# Mus musculus Fmo4 – Dimethylaniline monooxygenase [N-oxide-forming] 4

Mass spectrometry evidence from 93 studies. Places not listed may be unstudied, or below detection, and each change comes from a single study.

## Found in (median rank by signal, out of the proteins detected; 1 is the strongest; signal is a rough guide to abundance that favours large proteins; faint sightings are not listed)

* hepatocytes [no. 1500 of 7100 (2 studies, 1200 to 1800)]
* kidney tubules [no. 1600 of 6100 (2 studies, 1400 to 1800)]
* kidney [no. 1900 of 5700 (17 studies, middle half 1500 to 2100)]
* ileum [no. 2000 of 6100 (1 study)]
* small intestine epithelium [no. 1700 of 4200 (2 studies, 1100 to 2300)]
* liver [no. 2200 of 5500 (49 studies, middle half 1800 to 2800)]
* small intestine [no. 2400 of 6000 (2 studies, 1900 to 2900)]
* intestine [no. 2900 of 6200 (2 studies, 2200 to 3700)]
* natural killer cells [no. 2700 of 4600 (1 study)]
* Paneth cells (Mus musculus with Salmonella enterica) [no. 2800 of 4600 (1 study)]
* glomerulus [no. 3600 of 7200 (2 studies, 3300 to 3900)]
* Paneth cells [no. 3000 of 4600 (1 study)]
* intestinal epithelial cells [no. 3900 of 7300 (1 study)]
* brain [no. 4400 of 8300 (2 studies, 3200 to 5500)]
* distal colon [no. 3800 of 6000 (1 study)]
* colon epithelial cells [no. 3700 of 5800 (2 studies, 3100 to 4400)]

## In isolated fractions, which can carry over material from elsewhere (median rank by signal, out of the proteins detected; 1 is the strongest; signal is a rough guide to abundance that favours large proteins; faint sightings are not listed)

* intestine, integral membranes [no. 280 of 1900 (1 study)]
* kidney, integral membranes [no. 280 of 1700 (1 study)]
* liver, mitochondria [no. 690 of 2700 (1 study)]
* liver, cytoplasm [no. 2000 of 6600 (1 study)]

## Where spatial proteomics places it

* mitochondrion (UniProt gives microsome membrane and endoplasmic reticulum) [liver]

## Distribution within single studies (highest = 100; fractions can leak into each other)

* kidney 100, liver 38, brain 18
* kidney 100
* kidney 100, liver 47, brain 24
* lung 100, small intestine 88, kidney 58, liver 37, down to large intestine 17

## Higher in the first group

* mouse 661W photoreceptor-derived cells; 50 uM H2O2 for 12 h vs untreated: 1.4-fold (n=3)
* mini-gut organoids grown from mouse Lgr5+ intestinal stem cells in Matrigel; differentiated enterocyte-like state (Wnt inhibition with IWP-2) vs crypt-like state (Wnt stimulation with CHIR99021): 9-fold (n=3)
* mini-gut organoids grown in Matrigel from mouse Lgr5+ intestinal stem cells; differentiated (Wnt inhibition, IWP-2) vs crypt-like (Wnt stimulation, CHIR99021): 9-fold (n=3)
* small intestinal organoids from VillinCreER T2 Cdk8 flox/flox Cdk19 knockout mice; 4-OHT-induced Cdk8 deletion (Cdk8/19 knockout) vs ethanol vehicle: 1.7-fold (n=3)
* kidney of C57BL/6J mice; 4 weeks vs 1 week of age: 7.9-fold (n=10)
* mitochondria isolated from liver of adult C3H/HeJ mice; DEN-induced tumor vs saline-treated liver: 2.2-fold (n=8)
* mitochondria isolated from liver of adult C3H/HeJ mice; DEN-induced tumor vs nontumor tissue of DEN-treated mice: 2.3-fold (n=9)
* liver of male C57BL/6 mice; CCl4 vs olive oil control: 1.4-fold (n=3)
* liver tissue of adult male C57BL/6N mice on a chow diet; IMT vs vehicle, both on a chow diet: 1.6-fold (n=3)
* liver tissue of adult male C57BL/6N mice on a high-fat diet; IMT vs vehicle, both on a high-fat diet: 1.7-fold (n=3)
* ultrapure mitochondria isolated from liver of adult male C57BL/6N mice on a chow diet; IMT vs vehicle, both on a chow diet: 2-fold (n=3)
* ultrapure mitochondria isolated from liver of adult male C57BL/6N mice on a high-fat diet; IMT vs vehicle, both on a high-fat diet: 1.9-fold (n=3)
* liver of female Lal-/- (lysosomal acid lipase-deficient) mice; lanifibranor (30 mg/kg, 21 days) vs vehicle: 2-fold (n=4)
* liver of mice; liver-specific Lonp1 knockout vs wild type: 3-fold (n=3)
* small intestinal crypts of young mice; dietary restriction vs ad libitum feeding: 1.7-fold (n=4)

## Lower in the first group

* EpCAM+ colonic epithelial cells sorted from distal colon of C57BL/6 mice; wild-type C. rodentium-attached cells (6 dpi) vs uninfected: 2.1-fold (n=3)
* EpCAM+ colonic epithelial cells sorted from distal colon of C57BL/6 mice; CRM12 C. rodentium-attached cells (6 dpi) vs uninfected: 1.8-fold (n=3)
* distal colon of mice; treated vs untreated: 2.1-fold (n=8)
* intestinal epithelial cells isolated from the colon of mice; wild-type Citrobacter rodentium infection vs uninfected: 2.6-fold (n=2)
* kidney of adult mice; unilateral ureteral obstruction vs sham operation: quantified only in Sham (n=5)
* kidney of adult male C57BL/6 mice; sepsis-associated acute kidney injury vs sepsis without kidney injury, both 24 h after LPS: 1.6-fold (n=6)
* kidney of mice with hepatocyte-specific Uox deletion and control mice; liver-specific Uox knockout vs control: 1.7-fold (n=6)
* isolated glomeruli of mice; podocyte-specific Thsd7a knockout vs wild type, both injected with control IgG: 4.8-fold (n=8)
* livers of adult female mice after 24 h fasting; hepatocyte Tsc1 knockout with RagA GTP vs wild type: 1.4-fold (n=4)

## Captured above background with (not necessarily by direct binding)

* anti-FLAG pull-downs from hearts of adult mice; FLAG-MTFP1 pull-down vs wild type control pull-down: 4.2-fold (n=4)

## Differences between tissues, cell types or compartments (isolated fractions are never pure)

* Mus musculus; villi vs crypts, both pair-fed: 4.5-fold higher (n=7)
* Mus musculus; kidney vs brain: 5.4-fold higher (n=2)
* Mus musculus; kidney vs brain: 4.1-fold higher (n=2)
* Mus musculus; liver vs brain: 2.1-fold higher (n=2)
* Mus musculus; liver vs brain: 1.9-fold higher (n=2)
* Mus musculus; lung vs kidney: quantified only in kidney (n=3)